== Anks1b Ankyrin repeat and sterile alpha motif domain-containing protein 1B in Mus musculus ==

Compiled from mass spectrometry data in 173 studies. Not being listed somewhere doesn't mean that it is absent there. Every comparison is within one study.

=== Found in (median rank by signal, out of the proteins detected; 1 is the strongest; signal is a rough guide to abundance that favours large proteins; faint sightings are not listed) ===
• frontal cortex	#710 of 5400 (2 studies, 690 to 730)
• hippocampus	#640 of 4200 (45 studies, middle half 510 to 900)
• striatum	#720 of 4900 (10 studies, middle half 680 to 1000)
• prefrontal cortex	#800 of 5600 (4 studies, 390 to 3500)
• thalamus	#1100 of 8800 (1 study)
• cerebral cortex	#800 of 4500 (15 studies, middle half 580 to 1100)
• dentate gyrus	#860 of 3800 (2 studies, 550 to 1200)
• brain	#990 of 5000 (44 studies, middle half 770 to 1500)
• cortex	#710 of 2500 (5 studies, 340 to 3000)
• motor cortex	#650 of 2100 (1 study)
• medial prefrontal cortex	#800 of 2400 (1 study)
• olfactory bulb	#1000 of 3600 (3 studies, 590 to 1100)
• nucleus accumbens	#890 of 1900 (3 studies, 530 to 1600)
• hypothalamus	#1700 of 6300 (5 studies, 640 to 2900)
• caudate putamen	#920 of 1500 (1 study)
• corpus callosum	#1700 of 5100 (2 studies, 800 to 2700)
• cortical neurons	#1700 of 4700 (3 studies, 1600 to 2300)
• hippocampal CA pyramidal cell layer	#1500 of 3800 (1 study)
• hippocampal neurons	#2200 of 7300 (2 studies, 1600 to 2800)
• bone marrow	#2100 of 6200 (1 study)
• primary neurons	#2700 of 9200 (1 study)
• cultured hippocampal neurons	#1900 of 4400 (1 study)
• dentate gyrus granule cell layer	#1800 of 3700 (1 study)
• cerebellum	#2400 of 6000 (8 studies, middle half 2000 to 2600)
• cortical GFP-negative cells	#2300 of 4700 (1 study)
• midbrain	#2400 of 5100 (1 study)
• ventral tegmental area	#2000 of 3200 (1 study)
• kidney	#3800 of 11000 (1 study)
• forebrain excitatory neurons	#2800 of 4700 (1 study)
• cortico-hippocampal neurons	#2500 of 3800 (1 study)
• retina	#5000 of 7300 (1 study)

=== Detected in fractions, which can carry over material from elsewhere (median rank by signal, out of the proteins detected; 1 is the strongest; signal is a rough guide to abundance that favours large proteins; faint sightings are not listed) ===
• hippocampus, synaptic membranes	#130 of 2900 (1 study)
• prefrontal cortex, synaptic membranes	#150 of 3100 (1 study)
• striatum, synaptic membranes	#260 of 2700 (2 studies, 200 to 320)
• brain, synaptic vesicles	#300 of 3100 (1 study)
• brain, membranes	#340 of 3900 (3 studies, 300 to 910)
• hippocampus, P2 membrane fraction	#310 of 2900 (1 study)
• striatum, synaptosomes	#550 of 7800 (1 study)
• cerebral cortex, synaptosomes	#510 of 6400 (2 studies, 360 to 660)
• hippocampus, synaptosomes	#400 of 3900 (6 studies, 300 to 620)
• hippocampus, FACS-sorted mossy fiber synaptosomes	#320 of 2400 (1 study)
• inferior colliculus, synaptosome-enriched P2 fraction	#460 of 4700 (1 study)
• brain, synaptoneurosomes	#450 of 4300 (1 study)
• striatum synaptosomes, synaptosomes	#390 of 2500 (1 study)
• forebrain, integral membranes	#440 of 1900 (1 study)
• synaptosomes	#480 of 2300 (2 studies, 410 to 560)
• cerebral cortex, synaptoneurosomes	#750 of 5500 (2 studies, 450 to 1100)
• hippocampus, autophagic vesicles	#440 of 1800 (1 study)
• cerebral cortex, cytosol	#1200 of 8200 (1 study)
• hippocampus, cytosol	#1400 of 7800 (1 study)

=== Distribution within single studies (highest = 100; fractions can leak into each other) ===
• brain 100, kidney 15, liver 13
• hippocampus 100, cerebral cortex 90, cerebellum 26
• brain 100, liver 26, kidney 21
• brain 100, spleen 40, bone marrow 40
• dorsal spinal cord 100, dorsal root ganglion 23
• hippocampus 100, frontal cortex 77, septum 51, olfactory bulb 45, down to cerebellum 20

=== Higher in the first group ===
• 4 weeks vs 1 week of age, in brain of C57BL/6J mice: 3.3-fold (n=9)
• Tmed6 knockdown vs control, in mouse MIN6 pancreatic beta-cells: quantified only in Tmed6 knockdown (n=4)
• postnatal day 5 vs day 2, in oocytes isolated from mouse ovaries: 2.3-fold (n=6)
• cold (5 °C) vs thermoneutral (30 °C), 3 weeks, in subcutaneous white adipose tissue of male C57BL/6J mice: 1.5-fold (n=5)

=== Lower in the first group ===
• oxaliplatin (50 uM, 48 h) vs vehicle, in cultured dorsal root ganglion explants of adult wild-type mice: quantified only in Vehicle (n=4)
• R6/2 vs non-carrier, both with astrocyte-targeted ZFP, in striatum of mice: 1.6-fold (n=3)

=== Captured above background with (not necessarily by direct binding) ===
• PSD95 turboID vs cytosolic turboID, in streptavidin pull-downs of biotinylated proteins from mouse cortical neurons: 8.3-fold (n=2)
• PSD95 turboID vs no turboID, in streptavidin pull-downs of biotinylated proteins from mouse cortical neurons: 9.7-fold (n=2)
• PSD95 BioID pull-down vs luciferase BioID control, in BioID streptavidin pull-downs from cultured mouse cortical neurons: 2.7-fold (n=3)
• PSD95 intrabody-TurboID vs control TurboID, wild-type mice, 1 month, in biotinylated proteins captured from hippocampal CA1 pyramidal neurons of mice: 9.5-fold (n=4)
• PSD95 intrabody-TurboID vs control TurboID, AppNL-G-F mice, 1 month, in biotinylated proteins captured from hippocampal CA1 pyramidal neurons of mice: 7.4-fold (n=4)
• PSD95 intrabody-TurboID vs control TurboID, wild-type mice, 6 months, in biotinylated proteins captured from hippocampal CA1 pyramidal neurons of mice: 6.1-fold (n=4)
• PSD95 intrabody-TurboID vs control TurboID, AppNL-G-F mice, 6 months, in biotinylated proteins captured from hippocampal CA1 pyramidal neurons of mice: 6.9-fold (n=4); this study has 4 more such comparisons
• PSD95-FLAG pull-down vs no-FLAG control, in anti-FLAG pull-downs from hippocampus of P150 mice: 22-fold (n=3)
• PSD-targeted TurboID vs no TurboID, in streptavidin pull-downs from somatosensory cortex of Tlx3-Cre mice (layer 5 IT neurons): 20-fold (n=2)
• PSD-targeted TurboID vs cytoplasmic TurboID, in streptavidin pull-downs from somatosensory cortex of Tlx3-Cre mice (layer 5 IT neurons): 17-fold (n=3)
• PSD-targeted TurboID vs no TurboID, in streptavidin pull-downs from somatosensory cortex of Sim1-Cre mice (layer 5 PT neurons): 18-fold (n=2)
• PSD-targeted TurboID vs cytoplasmic TurboID, in streptavidin pull-downs from somatosensory cortex of Sim1-Cre mice (layer 5 PT neurons): 12-fold (n=3)
• APEX2 labeling vs APEX2-negative control, in streptavidin pull-downs from ventral midbrain of adult mice with APEX2 expressed in dopaminergic neurons: quantified only in VM APEX2 (n=4)

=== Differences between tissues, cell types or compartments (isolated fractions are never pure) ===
• isolated brain endothelial cells vs full brain tissue, in Mus musculus: 390-fold lower (n=4)
• cerebellum vs hippocampus, males, in Mus musculus synaptic membranes: 9.6-fold lower (n=4)
• cerebellum vs frontal cortex, in Mus musculus: 3.8-fold lower (n=8)
• dorsal spinal cord vs dorsal root ganglia, in Mus musculus: 4.4-fold higher (n=6)
• kidney vs brain, in Mus musculus: 6.5-fold lower (n=2)
• kidney vs brain, in Mus musculus: 4.8-fold lower (n=2)
• liver vs brain, in Mus musculus: 7.5-fold lower (n=2)
• liver vs brain, in Mus musculus: 3.8-fold lower (n=2)

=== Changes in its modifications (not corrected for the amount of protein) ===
• S1203 phosphorylation (Q8BIZ1): pilocarpine-induced status epilepticus vs mock treatment, both 4 h after, diazepam given to both, in hippocampus of adult male C57BL/6N mice: 1.4-fold higher (n=4)
• S1222 phosphorylation (Q8BIZ1): high KCl (56 mM, 5 min) vs low KCl (5.6 mM, 5 min), in cultured hippocampal neurons from mouse embryos (DIV21): 2.3-fold lower (n=4)
• S1222 phosphorylation (Q8BIZ1): pilocarpine-induced status epilepticus vs mock treatment, both 4 h after, diazepam given to both, in hippocampus of adult male C57BL/6N mice: 1.4-fold higher (n=4)
• S1222 phosphorylation (Q8BIZ1): pilocarpine-induced status epilepticus vs mock treatment, both 24 h after, diazepam given to both, in hippocampus of adult male C57BL/6N mice: 2-fold higher (n=4)
• T1095 phosphorylation (Q8BIZ1): high KCl (56 mM, 5 min) vs low KCl (5.6 mM, 5 min), in cultured hippocampal neurons from mouse embryos (DIV21): 1.6-fold lower (n=4)